**LACTB2 (Endoribonuclease LACTB2) in Homo sapiens (entries 1 to 252 of 758)**

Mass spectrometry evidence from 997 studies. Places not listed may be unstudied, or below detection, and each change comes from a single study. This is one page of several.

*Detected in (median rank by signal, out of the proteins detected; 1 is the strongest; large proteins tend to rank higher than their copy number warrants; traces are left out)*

- 3D bone model [no. 230 of 3300 (1 study)]
- SK-BR-3 cells [no. 420 of 5600 (3 studies, 180 to 1500)]
- Panc 10.05 cells [no. 420 of 5500 (1 study)]
- UMRC-2 cells [no. 330 of 2400 (1 study)]
- patient-derived tumoroids [no. 550 of 6600 (1 study)]
- A549 cells (Homo sapiens with Influenza B virus) [no. 500 of 5300 (1 study)]
- H441 cells [no. 600 of 7600 (3 studies, 520 to 620)]
- A549-hACE2 cells [no. 640 of 6700 (1 study)]
- A549-hACE2 cells (Homo sapiens with Severe acute respiratory syndrome coronavirus 2) [no. 640 of 6700 (1 study)]
- hepatocyte spheroids [no. 470 of 3200 (3 studies, 450 to 810)]
- A549 cells (Homo sapiens with Influenza A virus) [no. 720 of 7100 (4 studies, 640 to 750)]
- NCI-H660 cells [no. 880 of 9500 (1 study)]
- prostate tumor orthograft (Homo sapiens with Mus musculus) [no. 500 of 3000 (1 study)]
- A549-ACE2 cells (Homo sapiens with Severe acute respiratory syndrome-related coronavirus) [no. 700 of 5700 (1 study)]
- HCCLM3 cells [no. 740 of 5800 (1 study)]
- A549 cells [no. 760 of 6200 (31 studies, middle half 610 to 960)]
- KMS-34 cells [no. 700 of 4700 (1 study)]
- A549 cells (Homo sapiens with Severe acute respiratory syndrome coronavirus 2) [no. 660 of 4100 (4 studies, 310 to 1100)]
- pancreatic ductal adenocarcinoma xenograft (Homo sapiens with Mus musculus) [no. 570 of 2800 (1 study)]
- EBC-1 cells [no. 780 of 5000 (2 studies, 760 to 810)]
- liver spheroids [no. 680 of 3700 (2 studies, 620 to 730)]
- MOLM-13 cells [no. 780 of 4800 (4 studies, 680 to 1700)]
- AML cells [no. 870 of 6000 (3 studies, 860 to 3100)]
- NCI-H292 cells [no. 870 of 6000 (1 study)]
- kidney cortex [no. 790 of 4600 (2 studies, 550 to 1000)]
- jejunal enterocytes [no. 910 of 6200 (1 study)]
- A-498 cells [no. 850 of 5300 (2 studies, 820 to 870)]
- H1299 cells [no. 990 of 7300 (3 studies, 650 to 1400)]
- OPM-2 cells [no. 1100 of 8100 (1 study)]
- SNU-423 cells [no. 960 of 6600 (1 study)]
- kidney [no. 670 of 3000 (9 studies, middle half 560 to 790)]
- SiHa cells [no. 470 of 1400 (1 study)]
- Caco-2 cells (Homo sapiens with Severe acute respiratory syndrome coronavirus 2) [no. 890 of 5100 (4 studies, 600 to 1200)]
- fibroblasts (Homo sapiens with human cytomegalovirus) [no. 1000 of 6600 (1 study)]
- jejunal mucosa [no. 1000 of 6400 (1 study)]
- SW1463 cells [no. 1200 of 8600 (1 study)]
- LP-1 cells [no. 1200 of 8100 (1 study)]
- NCI-H1568 cells [no. 1100 of 7200 (1 study)]
- K029A cells [no. 1100 of 6600 (1 study)]
- kidney tubulointerstitium [no. 1100 of 6800 (1 study)]
- A549 cells (Homo sapiens with Simian adenovirus Y25 with Severe acute respiratory syndrome coronavirus 2) [no. 1000 of 6400 (1 study)]
- PC-3 cells [no. 1100 of 6400 (9 studies, middle half 800 to 1200)]
- A549 cells (Homo sapiens with Human adenovirus C serotype 5) [no. 1000 of 5600 (1 study)]
- sperm [no. 770 of 3300 (8 studies, middle half 500 to 960)]
- HaCaT cells (Homo sapiens with Human alphaherpesvirus 1) [no. 1000 of 5800 (1 study)]
- Calu-3 cells (Homo sapiens with Severe acute respiratory syndrome coronavirus 2) [no. 1200 of 7400 (4 studies, 880 to 1300)]
- primary hepatocytes [no. 950 of 4900 (3 studies, 890 to 1300)]
- Huh7 cells (Homo sapiens with MERS coronavirus) [no. 1100 of 6900 (1 study)]
- SEM cells [no. 1200 of 8100 (1 study)]
- Caco-2 cells [no. 950 of 4900 (6 studies, 620 to 2400)]
- LM2 cells [no. 1200 of 7400 (1 study)]
- testis [no. 870 of 3900 (2 studies, 530 to 1200)]
- HT-29 cells [no. 1200 of 7100 (6 studies, 860 to 2400)]
- LS1034 cells [no. 1300 of 7900 (1 study)]
- cervical squamous cell carcinoma cells [no. 1200 of 6300 (1 study)]
- LS180 cells [no. 1500 of 11000 (1 study)]
- LNCaP AI cells [no. 1200 of 6700 (1 study)]
- ML-2 cells [no. 1100 of 5800 (1 study)]
- Huh1 cells [no. 1100 of 5900 (2 studies, 1100 to 1200)]
- THP-1 macrophages [no. 1000 of 4800 (9 studies, middle half 1000 to 1300)]
- SQ20B cells [no. 850 of 3200 (1 study)]
- H1944 cells [no. 770 of 2700 (1 study)]
- Hep3B2.1-7 cells [no. 1200 of 6600 (1 study)]
- gingival fibroblasts (Homo sapiens with Human alphaherpesvirus 1) [no. 1100 of 5200 (1 study)]
- interventricular septum [no. 1100 of 5400 (1 study)]
- Calu-3 cells [no. 1300 of 7400 (2 studies, 1200 to 1400)]
- semen [no. 640 of 1800 (1 study)]
- metastatic tumor [no. 690 of 2100 (1 study)]
- cholangiocytes [no. 1300 of 7500 (1 study)]
- UPMD2 cells [no. 860 of 3200 (1 study)]
- HK-2 cells (Homo sapiens with Severe acute respiratory syndrome coronavirus 2) [no. 1000 of 4300 (1 study)]
- CaOV3 cells [no. 1100 of 5000 (1 study)]
- H460 cells [no. 1300 of 6500 (1 study)]
- ABC-1 cells [no. 900 of 3300 (1 study)]
- OVCAR-8 cells [no. 1200 of 6000 (3 studies, 820 to 2700)]
- MEL202 R625G-DEG cells [no. 1400 of 7900 (1 study)]
- THP-1 macrophages (Homo sapiens with Vaccinia virus) [no. 1300 of 7200 (1 study)]
- hepatocytes [no. 930 of 3500 (7 studies, 470 to 1200)]
- A549-ACE2 cells (Homo sapiens with Severe acute respiratory syndrome coronavirus 2) [no. 1200 of 5700 (3 studies, 630 to 1500)]
- HEK293T cells (Homo sapiens with Severe acute respiratory syndrome coronavirus 2) [no. 1100 of 5200 (1 study)]
- jejunal enteroids [no. 1300 of 6700 (1 study)]
- renal proximal tubular epithelial cells (Homo sapiens with BK polyomavirus) [no. 1400 of 7500 (1 study)]
- gastric cancer cell lines [no. 1400 of 7500 (1 study)]
- U1 cells (Homo sapiens with Human immunodeficiency virus 1) [no. 1300 of 6400 (1 study)]
- HCC1937 cells [no. 1000 of 4100 (1 study)]
- cultured cancer cells [no. 1500 of 8300 (1 study)]
- OMM2.5 cells [no. 940 of 3400 (1 study)]
- microglia [no. 1400 of 7200 (1 study)]
- HEL92.1.7 cells [no. 1300 of 5800 (1 study)]
- renal proximal tubular epithelial cells [no. 1400 of 7500 (1 study)]
- THP-1 cells (Homo sapiens with Mycobacterium marinum) [no. 920 of 3100 (1 study)]
- A549-ACE2 cells [no. 1300 of 5700 (3 studies, 750 to 1500)]
- HPAF-II cells [no. 870 of 2700 (3 studies, 390 to 940)]
- articular chondrocytes [no. 1400 of 7200 (1 study)]
- OE19 cells [no. 960 of 3200 (1 study)]
- liver [no. 1200 of 4700 (19 studies, middle half 910 to 1300)]
- skeletal muscle myotubes [no. 1000 of 3600 (1 study)]
- H1688 cells [no. 790 of 2200 (1 study)]
- HFF-1 cells (Homo sapiens with Monkeypox virus) [no. 930 of 3000 (1 study)]
- cancer cell lines [no. 1400 of 6900 (2 studies, 1300 to 1500)]
- THP-1 cells (Homo sapiens with Semliki Forest virus) [no. 1200 of 4900 (1 study)]
- prostate cancer cells [no. 1600 of 8400 (2 studies, 1200 to 1900)]
- HepaRG cells [no. 800 of 2200 (3 studies, 780 to 890)]
- RCC4 cells [no. 1400 of 6300 (1 study)]
- Kasumi-1 cells [no. 1200 of 4500 (3 studies, 1000 to 1500)]
- LNCaP cells [no. 1200 of 5000 (8 studies, middle half 1100 to 1300)]
- 2-cell embryo [no. 1400 of 6100 (1 study)]
- lung adenocarcinoma cells [no. 1500 of 7100 (2 studies, 720 to 2200)]
- MV4-11 cells [no. 1400 of 6700 (5 studies, 490 to 1800)]
- AMO-1 cells [no. 1100 of 3900 (2 studies)]
- MM6 cells [no. 1300 of 5900 (1 study)]
- 451Lu cells [no. 1100 of 4000 (1 study)]
- SaOS-2 cells [no. 1300 of 5400 (2 studies, 1100 to 1500)]
- ACHN cells [no. 1000 of 3400 (1 study)]
- Panc-1 cells [no. 1300 of 5600 (8 studies, middle half 1200 to 1800)]
- cultured adipocytes [no. 1400 of 6000 (1 study)]
- H1792 cells [no. 960 of 2900 (1 study)]
- left atrium [no. 1300 of 5300 (1 study)]
- Caki-2 cells [no. 1000 of 3300 (1 study)]
- podocytes [no. 940 of 2700 (2 studies, 920 to 950)]
- AsPC-1 cells [no. 1100 of 4000 (3 studies, 980 to 1600)]
- NUGC-4 cells [no. 880 of 2300 (1 study)]
- OECM-1 cells [no. 1500 of 6700 (1 study)]
- enteroids [no. 1400 of 6300 (1 study)]
- kidney tubules [no. 1300 of 5000 (1 study)]
- mammary epithelial and breast cancer cell lines [no. 1200 of 4300 (1 study)]
- Huh-7 Lunet cells [no. 950 of 2700 (1 study)]
- THP-1 cells [no. 1200 of 4400 (19 studies, middle half 1100 to 1500)]
- Mono-Mac-6 cells [no. 1400 of 6000 (1 study)]
- low-grade serous ovarian carcinoma cell lines [no. 1400 of 5500 (1 study)]
- germinal vesicle oocytes [no. 1400 of 6000 (1 study)]
- RKO cells [no. 1400 of 5600 (8 studies, middle half 1300 to 1700)]
- Huh7 cells [no. 1600 of 7400 (9 studies, middle half 1300 to 1900)]
- UPMM3 cells [no. 1100 of 3200 (1 study)]
- right atrium [no. 1400 of 5200 (2 studies, 1300 to 1400)]
- U937 cells [no. 1400 of 5400 (6 studies, 1100 to 1600)]
- A375R cells [no. 1400 of 5600 (1 study)]
- colon cancer cells [no. 1500 of 6100 (1 study)]
- kidney tubular epithelial cells [no. 1800 of 9200 (1 study)]
- KBM-7 cells [no. 1700 of 7500 (1 study)]
- WM239A cells [no. 1600 of 7200 (1 study)]
- HPAC cells [no. 1300 of 4300 (2 studies, 950 to 1600)]
- 786-O cells [no. 840 of 1900 (2 studies, 780 to 890)]
- OVCAR-3 cells [no. 1800 of 8700 (2 studies, 1200 to 2400)]
- gastric tumor tissue [no. 740 of 1500 (1 study)]
- adrenal gland [no. 1400 of 4900 (2 studies, 890 to 1800)]
- cancer-associated fibroblasts [no. 1600 of 6700 (2 studies, 1100 to 2100)]
- HFFF2 cells (Homo sapiens with Human betaherpesvirus 5) [no. 1600 of 6800 (1 study)]
- MCF7 and T47D cells [no. 1700 of 7400 (1 study)]
- pericytes (Homo sapiens with Human immunodeficiency virus 1 with Severe acute respiratory syndrome coronavirus 2) [no. 1600 of 6500 (1 study)]
- monocyte-derived macrophages [no. 1500 of 5700 (7 studies, 750 to 2600)]
- T24 cells [no. 1500 of 5700 (3 studies, 1500 to 2300)]
- U-87 MG cells [no. 1700 of 7400 (3 studies, 1500 to 1900)]
- colorectal cancer organoids [no. 1600 of 6200 (3 studies, 1300 to 1900)]
- KG-1 cells [no. 1500 of 6000 (1 study)]
- lung microvascular endothelial cells [no. 1300 of 4600 (1 study)]
- PLB-985 cells [no. 1500 of 5900 (1 study)]
- HFFF-TERT fibroblasts (Homo sapiens with Vaccinia virus) [no. 1700 of 6900 (2 studies, 1200 to 2100)]
- SK-MEL-28 cells [no. 1700 of 7000 (2 studies, 1400 to 1900)]
- NCI-H1975 cells [no. 1500 of 5500 (2 studies, 1200 to 1800)]
- SW620 cells [no. 1600 of 6500 (5 studies, 1100 to 3100)]
- KM12L4a cells [no. 1500 of 5600 (1 study)]
- Huh7 cells (Homo sapiens with SARS coronavirus) [no. 1600 of 6500 (1 study)]
- Patu-T cells [no. 1100 of 2800 (1 study)]
- PEO1 cells [no. 1600 of 6300 (1 study)]
- skeletal muscle fibers [no. 1000 of 2400 (1 study)]
- JSQ-3 cells [no. 1200 of 3300 (1 study)]
- KURAMOCHI cells [no. 1500 of 5100 (1 study)]
- A375 cells [no. 1600 of 5900 (14 studies, middle half 1400 to 1700)]
- HFFF-TERT fibroblasts [no. 1700 of 6900 (2 studies, 1100 to 2300)]
- HCT116 cells [no. 1500 of 5400 (32 studies, middle half 1400 to 2100)]
- BT-549 cells [no. 1700 of 7000 (3 studies, 890 to 1900)]
- WM-266-4 cells [no. 1000 of 2500 (1 study)]
- UPMM2 cells [no. 1100 of 3000 (1 study)]
- PC-3 and PC-3M cells [no. 1100 of 2600 (1 study)]
- pericytes (Homo sapiens with Severe acute respiratory syndrome coronavirus 2) [no. 1700 of 6500 (1 study)]
- OCI-AML5 cells [no. 1600 of 5900 (1 study)]
- intestinal organoid monolayers (Homo sapiens with microbial community) [no. 1700 of 6300 (1 study)]
- urothelial tumor cells [no. 1300 of 3700 (1 study)]
- PSN1 cells [no. 2000 of 8900 (1 study)]
- pancreatic stellate cells [no. 1400 of 4200 (1 study)]
- ME-1 cells [no. 1600 of 5800 (1 study)]
- Caki-1 cells [no. 1000 of 2200 (3 studies, 830 to 1300)]
- substantia nigra [no. 1500 of 5200 (1 study)]
- DU145 cells [no. 1700 of 6200 (2 studies, 1400 to 2000)]
- mammary xenograft tumor (Homo sapiens with Mus musculus) [no. 1900 of 8100 (1 study)]
- SCC61 cells [no. 1200 of 3300 (1 study)]
- HFFF2 cells [no. 1800 of 6700 (1 study)]
- BT-474 cells [no. 1700 of 5800 (4 studies, 1000 to 3100)]
- intestinal epithelial cell monolayers [no. 1600 of 5500 (1 study)]
- Hs 766T cells [no. 1100 of 2700 (1 study)]
- T47D cells [no. 1400 of 4300 (8 studies, middle half 1100 to 1500)]
- retinal pigment epithelium [no. 1900 of 7100 (1 study)]
- SKOV3-IP1 cells [no. 1700 of 6300 (1 study)]
- SNU-C5 cells (Homo sapiens with Escherichia coli) [no. 2100 of 9100 (1 study)]
- SW480 cells [no. 1800 of 6900 (7 studies, 1100 to 4200)]
- NUGC cells [no. 1000 of 2200 (1 study)]
- A431 cells [no. 2000 of 7900 (3 studies, 1300 to 3700)]
- NIH:OVCAR-3 cells [no. 1500 of 4900 (1 study)]
- SCC13 cells [no. 1500 of 4400 (1 study)]
- PL45 cells [no. 1100 of 2500 (1 study)]
- choroid plexus organoids [no. 1800 of 6300 (1 study)]
- bladder cancer cell lines [no. 1500 of 4900 (1 study)]
- mesangial cells [no. 1800 of 6800 (1 study)]
- HaCaT cells [no. 1600 of 4900 (6 studies, 1100 to 2700)]
- KG-1a cells [no. 1700 of 6000 (1 study)]
- foreskin fibroblasts [no. 1600 of 5100 (2 studies, 1400 to 1800)]
- KM12SM cells [no. 1800 of 6700 (1 study)]
- liver metastasis [no. 1900 of 7000 (1 study)]
- HEK293 Flp-In cells [no. 2100 of 8400 (1 study)]
- Huh7 cells (Homo sapiens with Severe acute respiratory syndrome coronavirus 2) [no. 1700 of 5900 (2 studies, 1700 to 1800)]
- OCI-AML3 cells [no. 1500 of 4300 (3 studies, 1400 to 2100)]
- dermal microvascular endothelial cells [no. 1900 of 6700 (2 studies, 1700 to 2000)]
- HFFF-TERT fibroblasts (Homo sapiens with Human betaherpesvirus 5) [no. 1900 of 7000 (2 studies, 1400 to 2500)]
- NCM460 cells [no. 840 of 1300 (1 study)]
- OV81.2 cells [no. 1900 of 7200 (1 study)]
- BLM cells [no. 2000 of 7700 (1 study)]
- iPSC-derived retinal pigment epithelium [no. 2000 of 7600 (1 study)]
- MDA-MB-436 cells [no. 930 of 1600 (1 study)]
- SNU-C5 cells [no. 2100 of 8000 (1 study)]
- COR-L24 cells [no. 2100 of 8500 (1 study)]
- bronchoalveolar lavage fluid [no. 990 of 1800 (1 study)]
- bronchial epithelial cells [no. 1700 of 5500 (1 study)]
- Capan-2 cells [no. 1100 of 2400 (3 studies, 620 to 1200)]
- AC16 cells (Homo sapiens with Severe acute respiratory syndrome coronavirus 2) [no. 1500 of 4400 (1 study)]
- HL-60 cells [no. 1700 of 5500 (4 studies, 1200 to 2200)]
- telencephalic organoids [no. 1800 of 5900 (1 study)]
- KM12 cells [no. 1500 of 4300 (1 study)]
- 2102Ep cells [no. 1300 of 3200 (1 study)]
- MRC-5 cells [no. 1800 of 5900 (1 study)]
- SKM-1 cells [no. 1800 of 6000 (1 study)]
- A2780 cells [no. 2000 of 7300 (3 studies, 1900 to 3900)]
- H226 cells [no. 1300 of 3100 (1 study)]
- platelets [no. 1400 of 3500 (3 studies, 1300 to 1400)]
- A431/CCKBR cells [no. 1400 of 3500 (1 study)]
- lung tumor [no. 1800 of 5700 (4 studies, 1500 to 2400)]
- OCI-AML2 cells [no. 1700 of 5200 (2 studies, 1400 to 2000)]
- proximal tubular epithelial cells [no. 1900 of 6400 (1 study)]
- left ventricle [no. 1700 of 5000 (5 studies, 1200 to 2100)]
- pericytes [no. 1900 of 6500 (1 study)]
- QBI-293 cells [no. 2000 of 7000 (1 study)]
- OE33 cells [no. 1800 of 5500 (1 study)]
- SK-MEL-239 cells [no. 1700 of 4700 (1 study)]
- PL-21 cells [no. 1800 of 5700 (1 study)]
- CD8+ T cells [no. 1300 of 2900 (1 study)]
- MO3.13 cells [no. 1200 of 2600 (2 studies, 830 to 1600)]
- SET-2 cells [no. 1900 of 5900 (1 study)]
- adipocytes [no. 1500 of 3700 (2 studies, 750 to 2200)]
- BT-20 cells [no. 2200 of 8100 (1 study)]
- iPSC-derived macrophages [no. 1600 of 4500 (4 studies, 810 to 2500)]
- JHOC-5 cells [no. 2000 of 6900 (2 studies, 1700 to 2300)]
- blood platelets [no. 1600 of 4100 (1 study)]